## Lysylvaline

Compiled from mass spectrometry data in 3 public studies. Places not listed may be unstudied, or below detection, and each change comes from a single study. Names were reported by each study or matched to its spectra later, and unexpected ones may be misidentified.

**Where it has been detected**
* blood serum (Homo sapiens)	1 study
* red blood cells (Homo sapiens)	1 study

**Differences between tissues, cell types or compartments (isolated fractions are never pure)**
* galea vs brain, day 3 post-infection, in Mus musculus tissue homogenate supernatant: 1.6x lower (n=5)